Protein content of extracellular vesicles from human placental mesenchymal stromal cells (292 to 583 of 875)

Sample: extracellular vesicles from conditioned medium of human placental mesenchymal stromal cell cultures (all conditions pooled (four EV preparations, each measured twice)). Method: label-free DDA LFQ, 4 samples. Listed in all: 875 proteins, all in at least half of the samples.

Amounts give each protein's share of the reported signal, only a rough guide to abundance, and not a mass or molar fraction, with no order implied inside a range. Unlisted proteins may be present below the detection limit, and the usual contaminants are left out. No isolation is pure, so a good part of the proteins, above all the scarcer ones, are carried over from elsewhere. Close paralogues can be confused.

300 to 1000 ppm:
• ADAMTS13, A disintegrin and metalloproteinase with thrombospondin motifs 13 | annotated in: secreted
• ADK, Adenosine kinase | annotated in: nucleus and cytoplasm
• ALDH9A1, 4-trimethylaminobutyraldehyde dehydrogenase | annotated in: cytoplasm and cytosol
• ANXA7, Annexin A7
• ARF6, ADP-ribosylation factor 6 | annotated in: cytoplasm and cytosol
• ARPC2, Actin-related protein 2/3 complex subunit 2 | annotated in: cytoplasm and cytoskeleton
• BANF1, Barrier-to-autointegration factor | annotated in: nucleus and chromosome
• BHMT, Betaine--homocysteine S-methyltransferase 1 | annotated in: cytoplasm and cytosol
• CALU, Calumenin | annotated in: endoplasmic reticulum and Golgi
• CAND1, Cullin-associated NEDD8-dissociated protein 1 | annotated in: cytoplasm and nucleus
• CAPN2, Calpain-2 catalytic subunit | annotated in: cytoplasm and cell membrane
• CAPNS1, Calpain small subunit 1 | annotated in: cytoplasm and cell membrane
• CAPZA1, F-actin-capping protein subunit alpha-1 | annotated in: cytoplasm and cytoskeleton
• CASK, Peripheral plasma membrane protein CASK | annotated in: nucleus and cytoplasm
• CCT5, T-complex protein 1 subunit epsilon | annotated in: cytoplasm and cytoskeleton
• CCT7, T-complex protein 1 subunit eta | annotated in: cytoplasm
• CD55, Complement decay-accelerating factor | annotated in: cell membrane and secreted
• CD82, CD82 antigen | annotated in: cell membrane and cytoplasmic vesicle
• CDH2, Cadherin-2 | annotated in: cell membrane and sarcolemma
• CLEC11A, C-type lectin domain family 11 member A | annotated in: cytoplasm and secreted
• COL5A1, Collagen alpha-1(V) chain | annotated in: secreted and extracellular space
• COTL1, Coactosin-like protein | annotated in: cytoplasm and cytoskeleton
• CSNK2B, Casein kinase II subunit beta | annotated in: nucleus
• CYFIP1, Cytoplasmic FMR1-interacting protein 1 | annotated in: cytoplasm and perinuclear region
• DBN1, Drebrin | annotated in: cytoplasm and cell projection
• DLG1, Disks large homolog 1 | annotated in: cell membrane and basolateral cell membrane
• EVA1B, Protein eva-1 homolog B | annotated in: membrane
• EXT1, Exostosin-1 | annotated in: Golgi and endoplasmic reticulum
• EXT2, Exostosin-2 | annotated in: Golgi and endoplasmic reticulum
• FLOT1, Flotillin-1 | annotated in: cell membrane and endosome
• FMOD, Fibromodulin | annotated in: secreted and extracellular space
• G6PD, Glucose-6-phosphate 1-dehydrogenase | annotated in: cytoplasm and cytosol
• GARS1, Glycine--tRNA ligase | annotated in: cytoplasm and cell projection
• GLIPR2, Golgi-associated plant pathogenesis-related protein 1 | annotated in: Golgi
• GNA13, Guanine nucleotide-binding protein subunit alpha-13 | annotated in: cell membrane and melanosome
• GP1BB, Platelet glycoprotein Ib beta chain | annotated in: membrane
• HLA-G, HLA class I histocompatibility antigen, alpha chain G | annotated in: cell membrane and endoplasmic reticulum
• HNRNPK, Heterogeneous nuclear ribonucleoprotein K | annotated in: cytoplasm and nucleus
• HNRNPM, Heterogeneous nuclear ribonucleoprotein M | annotated in: nucleus and nucleolus
• HNRNPU, Heterogeneous nuclear ribonucleoprotein U | annotated in: nucleus and chromosome
• HSPA9, Stress-70 protein, mitochondrial | annotated in: mitochondrion and nucleus
• HSPE1, 10 kDa heat shock protein, mitochondrial | annotated in: mitochondrion
• JUP, Junction plakoglobin | annotated in: cell junction and adherens junction
• LAMA5, Laminin subunit alpha-5 | annotated in: secreted and extracellular space
• LAMP2, Lysosome-associated membrane glycoprotein 2 | annotated in: lysosome and endosome membrane
• LASP1, LIM and SH3 domain protein 1 | annotated in: cytoplasm and cell cortex
• LGALS3, Galectin-3 | annotated in: cytoplasm and nucleus
• LIN7C, Protein lin-7 homolog C | annotated in: cell membrane and basolateral cell membrane
• LMAN2, Vesicular integral-membrane protein VIP36 | annotated in: endoplasmic reticulum and Golgi
• MDH1, Malate dehydrogenase, cytoplasmic | annotated in: cytoplasm and cytosol
• MIF, Macrophage migration inhibitory factor | annotated in: secreted and cytoplasm
• MPZL1, Myelin protein zero-like protein 1 | annotated in: membrane
• MTHFD1, C-1-tetrahydrofolate synthase, cytoplasmic | annotated in: cytoplasm
• MYADM, Myeloid-associated differentiation marker | annotated in: membrane
• NAMPT, Nicotinamide phosphoribosyltransferase | annotated in: nucleus and cytoplasm
• NAP1L1, Nucleosome assembly protein 1-like 1 | annotated in: nucleus and melanosome
• NECTIN2, Nectin-2 | annotated in: cell membrane
• OCC1, Overexpressed in colon carcinoma 1 protein
• PCBP1, Poly(rC)-binding protein 1 | annotated in: nucleus and cytoplasm
• PDIA4, Protein disulfide-isomerase A4 | annotated in: endoplasmic reticulum and melanosome
• PEBP1, Phosphatidylethanolamine-binding protein 1 | annotated in: cytoplasm
• PGD, 6-phosphogluconate dehydrogenase, decarboxylating | annotated in: cytoplasm
• PGM1, Phosphoglucomutase-1 | annotated in: cytoplasm
• PRDX2, Peroxiredoxin-2 | annotated in: cytoplasm
• PSMA5, Proteasome subunit alpha type-5 | annotated in: cytoplasm and nucleus
• PSMD2, 26S proteasome non-ATPase regulatory subunit 2
• PVR, Poliovirus receptor | annotated in: cell membrane and secreted
• RAB14, Ras-related protein Rab-14 | annotated in: recycling endosome and early endosome membrane
• RAC2, Ras-related C3 botulinum toxin substrate 2 | annotated in: cytoplasm
• RACK1, Small ribosomal subunit protein RACK1 | annotated in: cell membrane and cytoplasm
• RALB, Ras-related protein Ral-B | annotated in: cell membrane and midbody
• RAP1A, Ras-related protein Rap-1A | annotated in: cell membrane and cytoplasm
• RBP1, Retinol-binding protein 1 | annotated in: cytoplasm and lipid droplet
• RPL13A, Large ribosomal subunit protein uL13 | annotated in: cytoplasm
• RPL21, Large ribosomal subunit protein eL21 | annotated in: cytoplasm and cytosol
• RPL24, Large ribosomal subunit protein eL24 | annotated in: cytoplasm
• RPL32, Large ribosomal subunit protein eL32 | annotated in: cytoplasm
• RPLP0P6/RPLP0, Putative ribosomal protein uL10-like
• RPS12, Small ribosomal subunit protein eS12 | annotated in: cytoplasm and nucleus
• RPS16, Small ribosomal subunit protein uS9 | annotated in: cytoplasm and nucleus
• RPSA, Small ribosomal subunit protein uS2 | annotated in: cell membrane and cytoplasm
• RSU1, Ras suppressor protein 1
• S100A10, Protein S100-A10
• S100A13, Protein S100-A13 | annotated in: cytoplasm and secreted
• S100A6, Protein S100-A6 | annotated in: nucleus and cytoplasm
• SCARB2, Lysosome membrane protein 2 | annotated in: lysosome
• SEPTIN2, Septin-2 | annotated in: cytoplasm and cytoskeleton
• SLC16A1, Monocarboxylate transporter 1 | annotated in: cell membrane and basolateral cell membrane
• SLC39A14, Metal cation symporter ZIP14 | annotated in: cell membrane and apical cell membrane
• SLC44A2, Choline transporter-like protein 2 | annotated in: cell membrane and mitochondrion
• SOD1, Superoxide dismutase [Cu-Zn] | annotated in: cytoplasm and nucleus
• SRI, Sorcin | annotated in: cytoplasm and sarcoplasmic reticulum membrane
• STIP1, Stress-induced-phosphoprotein 1 | annotated in: cytoplasm and nucleus
• TCP1, T-complex protein 1 subunit alpha | annotated in: cytoplasm and cytosol
• TFRC, Transferrin receptor protein 1 | annotated in: cell membrane and melanosome
• TGFBI, Transforming growth factor-beta-induced protein ig-h3 | annotated in: secreted and extracellular space
• TMED10, Transmembrane emp24 domain-containing protein 10 | annotated in: endoplasmic reticulum and Golgi
• TPBG, Trophoblast glycoprotein | annotated in: cell membrane
• TPM4, Tropomyosin alpha-4 chain | annotated in: cytoplasm and cytoskeleton
• TPT1, Translationally-controlled tumor protein | annotated in: cytoplasm
• TUBA1C, Tubulin alpha-1C chain | annotated in: cytoplasm and cytoskeleton
• UGDH, UDP-glucose 6-dehydrogenase
• YWHAG, 14-3-3 protein gamma | annotated in: cytoplasm and cytosol
• YWHAH, 14-3-3 protein eta

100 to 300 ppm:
• ACSL4, Long-chain-fatty-acid--CoA ligase 4 | annotated in: mitochondrion and peroxisome
• ACTR1A, Alpha-centractin | annotated in: cytoplasm and cytoskeleton
• ADH5, Alcohol dehydrogenase class-3 | annotated in: cytoplasm
• AKR1B1, Aldo-keto reductase family 1 member B1 | annotated in: cytoplasm
• ALDH1A1, Aldehyde dehydrogenase 1A1 | annotated in: cytoplasm and cytosol
• ALDH1L1, Cytosolic 10-formyltetrahydrofolate dehydrogenase | annotated in: cytoplasm and cytosol
• AP2A1, AP-2 complex subunit alpha-1 | annotated in: cell membrane and membrane
• AP2B1, AP-2 complex subunit beta | annotated in: cell membrane and membrane
• ARPC1B, Actin-related protein 2/3 complex subunit 1B | annotated in: cytoplasm and cytoskeleton
• ARPC3, Actin-related protein 2/3 complex subunit 3 | annotated in: cytoplasm and cytoskeleton
• ARPC4, Actin-related protein 2/3 complex subunit 4 | annotated in: cytoplasm and cytoskeleton
• ASL, Argininosuccinate lyase
• ATL3, Atlastin-3 | annotated in: endoplasmic reticulum
• ATP1B1, Sodium/potassium-transporting ATPase subunit beta-1 | annotated in: cell membrane and apical cell membrane
• ATP2A2, Sarcoplasmic/endoplasmic reticulum calcium ATPase 2 | annotated in: endoplasmic reticulum and sarcoplasmic reticulum membrane
• ATP6V1A, V-type proton ATPase catalytic subunit A | annotated in: cytoplasm and cytosol
• ATP6V1B2/ATP6V1B1, V-type proton ATPase subunit B, brain isoform | annotated in: apical cell membrane and melanosome
• BLVRB, Flavin reductase (NADPH) | annotated in: cytoplasm
• BST1, ADP-ribosyl cyclase/cyclic ADP-ribose hydrolase 2 | annotated in: cell membrane
• CAB39, Calcium-binding protein 39 | annotated in: cytoplasm
• CCN1, CCN family member 1 | annotated in: secreted
• CD47, Leukocyte surface antigen CD47 | annotated in: cell membrane
• CHP1, Calcineurin B homologous protein 1 | annotated in: nucleus and cytoplasm
• CHRM2, Muscarinic acetylcholine receptor M2 | annotated in: cell membrane and postsynaptic cell membrane
• CKB, Creatine kinase B-type | annotated in: cytoplasm and cytosol
• CNDP2, Cytosolic non-specific dipeptidase | annotated in: cytoplasm
• COL1A2, Collagen alpha-2(I) chain | annotated in: secreted and extracellular space
• COPA, Coatomer subunit alpha | annotated in: cytoplasm and Golgi
• CORO1A, Coronin-1A | annotated in: cytoplasm and cytoskeleton
• CORO1C, Coronin-1C | annotated in: cell membrane and cell projection
• CPNE3, Copine-3 | annotated in: nucleus and cytoplasm
• CSPG4, Chondroitin sulfate proteoglycan 4 | annotated in: cell membrane and apical cell membrane
• CSTB, Cystatin-B | annotated in: cytoplasm and nucleus
• CYB5B, Cytochrome b5 type B | annotated in: mitochondrion
• DARS1, Aspartate--tRNA ligase, cytoplasmic | annotated in: cytoplasm and cytosol
• DDOST, Dolichyl-diphosphooligosaccharide--protein glycosyltransferase 48 kDa subunit | annotated in: endoplasmic reticulum
• DDX17, Probable ATP-dependent RNA helicase DDX17 | annotated in: nucleus and nucleolus
• DMBT1, Scavenger receptor cysteine-rich domain-containing protein DMBT1 | annotated in: secreted
• DNM2, Dynamin-2 | annotated in: cytoplasm and cytoskeleton
• DYNLL1, Dynein light chain 1, cytoplasmic | annotated in: cytoplasm and cytoskeleton
• EHD4, EH domain-containing protein 4 | annotated in: early endosome membrane and recycling endosome membrane
• EML2, Echinoderm microtubule-associated protein-like 2 | annotated in: cytoplasm and cytoskeleton
• EPB41L2, Band 4.1-like protein 2 | annotated in: cytoplasm and cytoskeleton
• EPRS1, Bifunctional glutamate/proline--tRNA ligase | annotated in: cytoplasm and cytosol
• ERGIC1, Endoplasmic reticulum-Golgi intermediate compartment protein 1 | annotated in: endoplasmic reticulum and Golgi
• ERP44, Endoplasmic reticulum resident protein 44 | annotated in: endoplasmic reticulum
• ESYT1, Extended synaptotagmin-1 | annotated in: endoplasmic reticulum and cell membrane
• FAP, Prolyl endopeptidase FAP | annotated in: cell surface and cell membrane
• FAS, Tumor necrosis factor receptor superfamily member 6 | annotated in: cell membrane and membrane raft
• FASN, Fatty acid synthase | annotated in: cytoplasm and melanosome
• FKBP1A, Peptidyl-prolyl cis-trans isomerase FKBP1A | annotated in: cytoplasm and cytosol
• FLNC, Filamin-C | annotated in: cytoplasm and membrane
• GALK1, Galactokinase
• GBE1, 1,4-alpha-glucan-branching enzyme
• GGH, Gamma-glutamyl hydrolase | annotated in: secreted and extracellular space
• GIPC1, PDZ domain-containing protein GIPC1 | annotated in: cytoplasm and membrane
• GLOD4, Glyoxalase domain-containing protein 4 | annotated in: mitochondrion
• GNAI1, Guanine nucleotide-binding protein G(i) subunit alpha-1 | annotated in: nucleus and cytoplasm
• GNAQ, Guanine nucleotide-binding protein G(q) subunit alpha | annotated in: cell membrane and Golgi
• GNG10, Guanine nucleotide-binding protein G(I)/G(S)/G(O) subunit gamma-10 | annotated in: cell membrane
• GREM1, Gremlin-1 | annotated in: secreted
• GSTO1, Glutathione S-transferase omega-1 | annotated in: cytoplasm and cytosol
• HABP2, Factor VII-activating protease | annotated in: secreted
• HEBP1, Heme-binding protein 1 | annotated in: cytoplasm
• HINT1, Adenosine 5'-monophosphoramidase HINT1 | annotated in: cytoplasm and nucleus
• HLA-H, Putative HLA class I histocompatibility antigen, alpha chain H | annotated in: cell membrane
• HRAS, GTPase HRas | annotated in: cell membrane and Golgi
• HSPA13, Heat shock 70 kDa protein 13 | annotated in: microsome and endoplasmic reticulum
• HSPA2, Heat shock-related 70 kDa protein 2 | annotated in: cytoplasm and cytoskeleton
• HSPA4, Heat shock 70 kDa protein 4 | annotated in: cytoplasm
• HYOU1, Hypoxia up-regulated protein 1 | annotated in: endoplasmic reticulum
• IARS1, Isoleucine--tRNA ligase, cytoplasmic | annotated in: cytoplasm and cytosol
• IPO5, Importin-5 | annotated in: cytoplasm and nucleus
• ISG15, Ubiquitin-like protein ISG15 | annotated in: cytoplasm and secreted
• IST1, IST1 homolog | annotated in: cytoplasmic vesicle and cytoplasm
• KIF5B, Kinesin-1 heavy chain | annotated in: cytoplasm and cytoskeleton
• LPP, Lipoma-preferred partner | annotated in: nucleus and cytoplasm
• MACROH2A1, Core histone macro-H2A.1 | annotated in: nucleus and chromosome
• MARCKSL1, MARCKS-related protein | annotated in: cytoplasm and cytoskeleton
• MASP1, Mannan-binding lectin serine protease 1 | annotated in: secreted
• MCAM, Cell surface glycoprotein MUC18 | annotated in: membrane
• MDH2, Malate dehydrogenase, mitochondrial | annotated in: mitochondrion
• MGLL, Monoglyceride lipase | annotated in: cytoplasm and cytosol
• NAPA, Alpha-soluble NSF attachment protein | annotated in: cell membrane
• NBEAL2, Neurobeachin-like protein 2 | annotated in: endoplasmic reticulum
• NCKAP1, Nck-associated protein 1 | annotated in: cell membrane and cell projection
• NCSTN, Nicastrin | annotated in: membrane and cytoplasmic vesicle membrane
• NIBAN2, Protein Niban 2 | annotated in: cytoplasm and cytosol
• NID1, Nidogen-1 | annotated in: secreted and extracellular space
• NME2/NME2P1, Nucleoside diphosphate kinase B | annotated in: cytoplasm and cell projection
• NPEPPS, Puromycin-sensitive aminopeptidase | annotated in: cytoplasm and cytosol
• NQO1, NAD(P)H dehydrogenase [quinone] 1 | annotated in: cytoplasm and cytosol
• NRAS, GTPase NRas | annotated in: cell membrane and Golgi
• NSF, Vesicle-fusing ATPase | annotated in: cytoplasm
• NUTF2, Nuclear transport factor 2 | annotated in: cytoplasm and cytosol
• P4HA2, Prolyl 4-hydroxylase subunit alpha-2 | annotated in: endoplasmic reticulum
• PABPC1/PABPC3, Polyadenylate-binding protein 1 | annotated in: cytoplasm and stress granule
• PACSIN3, Protein kinase C and casein kinase substrate in neurons protein 3 | annotated in: cytoplasm and cell membrane
• PAICS, Bifunctional phosphoribosylaminoimidazole carboxylase/phosphoribosylaminoimidazole succinocarboxamide synthetase
• PAPSS2, Bifunctional 3'-phosphoadenosine 5'-phosphosulfate synthase 2
• PARK7, Parkinson disease protein 7 | annotated in: cell membrane and cytoplasm
• PBXIP1, Pre-B-cell leukemia transcription factor-interacting protein 1 | annotated in: cytoplasm and cytoskeleton
• PCBP2/PCBP3, Poly(rC)-binding protein 2 | annotated in: nucleus and cytoplasm
• PCMT1, Protein-L-isoaspartate(D-aspartate) O-methyltransferase | annotated in: cytoplasm and cytosol
• PCYOX1, Prenylcysteine oxidase 1 | annotated in: lysosome
• PFKL, ATP-dependent 6-phosphofructokinase, liver type | annotated in: cytoplasm
• PFKP, ATP-dependent 6-phosphofructokinase, platelet type | annotated in: cytoplasm
• PGRMC1, Membrane-associated progesterone receptor component 1 | annotated in: microsome membrane and smooth endoplasmic reticulum membrane
• PLAUR, Urokinase plasminogen activator surface receptor | annotated in: cell membrane and cell projection
• PLIN3, Perilipin-3 | annotated in: lipid droplet and endosome membrane
• PPP1CB, Serine/threonine-protein phosphatase PP1-beta catalytic subunit | annotated in: cytoplasm and nucleus
• PPP2CA/PPP2CB, Serine/threonine-protein phosphatase 2A catalytic subunit alpha isoform | annotated in: cytoplasm and nucleus
• PRDX5, Peroxiredoxin-5, mitochondrial | annotated in: mitochondrion and cytoplasm
• PRKAR1A, cAMP-dependent protein kinase type I-alpha regulatory subunit | annotated in: cell membrane
• PSAT1, Phosphoserine aminotransferase
• PSMA1, Proteasome subunit alpha type-1 | annotated in: cytoplasm and nucleus
• PSMA6, Proteasome subunit alpha type-6 | annotated in: cytoplasm and nucleus
• PSMA7/PSMA8, Proteasome subunit alpha type-7 | annotated in: cytoplasm and nucleus
• PSMB1, Proteasome subunit beta type-1 | annotated in: cytoplasm and nucleus
• PSMC2, 26S proteasome regulatory subunit 7 | annotated in: cytoplasm
• PSMC3, 26S proteasome regulatory subunit 6A | annotated in: cytoplasm and nucleus
• PSMC4, 26S proteasome regulatory subunit 6B | annotated in: cytoplasm and nucleus
• PSMC6, 26S proteasome regulatory subunit 10B | annotated in: cytoplasm and nucleus
• PSMD11, 26S proteasome non-ATPase regulatory subunit 11 | annotated in: nucleus and cytoplasm
• PSMD13, 26S proteasome non-ATPase regulatory subunit 13
• PSME1, Proteasome activator complex subunit 1
• RAB10, Ras-related protein Rab-10 | annotated in: cytoplasmic vesicle membrane and Golgi
• RAB13, Ras-related protein Rab-13 | annotated in: cell membrane and cytoplasmic vesicle membrane
• RAB1B, Ras-related protein Rab-1B | annotated in: cytoplasm and membrane
• RAB23, Ras-related protein Rab-23 | annotated in: cell membrane and cytoplasm
• RAB35, Ras-related protein Rab-35 | annotated in: cell membrane and membrane
• RAB8A, Ras-related protein Rab-8A | annotated in: cell membrane and Golgi
• RAP2C, Ras-related protein Rap-2c | annotated in: cytoplasm and recycling endosome membrane
• RCN1, Reticulocalbin-1 | annotated in: endoplasmic reticulum
• REEP5, Receptor expression-enhancing protein 5 | annotated in: endoplasmic reticulum and sarcoplasmic reticulum membrane
• RNH1, Ribonuclease inhibitor | annotated in: cytoplasm and nucleus
• RP2, Protein XRP2 | annotated in: cell membrane and cell projection
• RPL10A, Large ribosomal subunit protein uL1 | annotated in: cytoplasm
• RPL12, Large ribosomal subunit protein uL11 | annotated in: cytoplasm
• RPL27, Large ribosomal subunit protein eL27 | annotated in: cytoplasm and cytosol
• RPL28, Large ribosomal subunit protein eL28 | annotated in: cytoplasm
• RPL30, Large ribosomal subunit protein eL30 | annotated in: cytoplasm
• RPL36, Large ribosomal subunit protein eL36 | annotated in: cytoplasm and cytosol
• RPL5, Large ribosomal subunit protein uL18 | annotated in: cytoplasm and nucleus
• RPL9, Large ribosomal subunit protein uL6 | annotated in: cytoplasm
• RPS13, Small ribosomal subunit protein uS15 | annotated in: cytoplasm and nucleus
• RPS15A, Small ribosomal subunit protein uS8 | annotated in: cytoplasm and nucleus
• RPS18, Small ribosomal subunit protein uS13 | annotated in: cytoplasm
• RPS20, Small ribosomal subunit protein uS10 | annotated in: cytoplasm
• RPS23, Small ribosomal subunit protein uS12 | annotated in: cytoplasm and cytosol
• S100A16, Protein S100-A16 | annotated in: nucleus and nucleolus
• SCAMP2, Secretory carrier-associated membrane protein 2 | annotated in: Golgi and recycling endosome membrane
• SEPTIN11, Septin-11 | annotated in: cytoplasm and cytoskeleton
• SEPTIN7, Septin-7 | annotated in: cytoplasm and chromosome
• SEPTIN9, Septin-9 | annotated in: cytoplasm and cytoskeleton
• SH3BGRL3, SH3 domain-binding glutamic acid-rich-like protein 3 | annotated in: cytoplasm and cytosol
• SH3GL1, Endophilin-A2 | annotated in: cytoplasm and early endosome membrane
• SLC12A2, Solute carrier family 12 member 2 | annotated in: basolateral cell membrane
• SLC1A4, Neutral amino acid transporter A | annotated in: membrane and melanosome
• SLC25A3, Solute carrier family 25 member 3 | annotated in: mitochondrion
• SLC25A5, ADP/ATP translocase 2 | annotated in: mitochondrion and membrane
• SLC7A1, High affinity cationic amino acid transporter 1 | annotated in: cell membrane
• SLC7A5, Large neutral amino acids transporter small subunit 1 | annotated in: apical cell membrane and cell membrane
• SNAP23, Synaptosomal-associated protein 23 | annotated in: cell membrane and synapse
• SPARC, SPARC | annotated in: secreted and extracellular space
• SSR4, Translocon-associated protein subunit delta | annotated in: endoplasmic reticulum
• ST13/ST13P4/ST13P5, Hsc70-interacting protein | annotated in: cytoplasm
• STRA6, Receptor for retinol uptake STRA6 | annotated in: cell membrane
• STX4, Syntaxin-4 | annotated in: cell membrane and cell projection
• STXBP3, Syntaxin-binding protein 3 | annotated in: cytoplasm and cytosol
• TGFB1I1, Transforming growth factor beta-1-induced transcript 1 protein | annotated in: cell junction and focal adhesion
• THBS4, Thrombospondin-4 | annotated in: endoplasmic reticulum and sarcoplasmic reticulum
• TKT, Transketolase
• TMED2, Transmembrane emp24 domain-containing protein 2 | annotated in: cytoplasmic vesicle membrane and cytoplasmic vesicle
• TMED9, Transmembrane emp24 domain-containing protein 9 | annotated in: endoplasmic reticulum and Golgi
• TSG101, Tumor susceptibility gene 101 protein | annotated in: cytoplasm and early endosome membrane
• TSPAN9, Tetraspanin-9 | annotated in: membrane
• TTYH3, Protein tweety homolog 3 | annotated in: cell membrane
• TUBB3, Tubulin beta-3 chain | annotated in: cytoplasm and cytoskeleton
• TUBB6, Tubulin beta-6 chain | annotated in: cytoplasm and cytoskeleton
• TXNRD1, Thioredoxin reductase 1, cytoplasmic | annotated in: cytoplasm and nucleus
• UBE2N/UBE2NL, Ubiquitin-conjugating enzyme E2 N | annotated in: nucleus and cytoplasm
• UCHL1, Ubiquitin carboxyl-terminal hydrolase isozyme L1 | annotated in: cytoplasm and endoplasmic reticulum
• USO1, General vesicular transport factor p115 | annotated in: cytoplasm and cytosol
• VDAC2, Non-selective voltage-gated ion channel VDAC2 | annotated in: mitochondrion and membrane
• VPS28, Vacuolar protein sorting-associated protein 28 homolog | annotated in: cell membrane and late endosome membrane
• VPS35, Vacuolar protein sorting-associated protein 35 | annotated in: cytoplasm and membrane
• WARS1, Tryptophan--tRNA ligase, cytoplasmic | annotated in: cytoplasm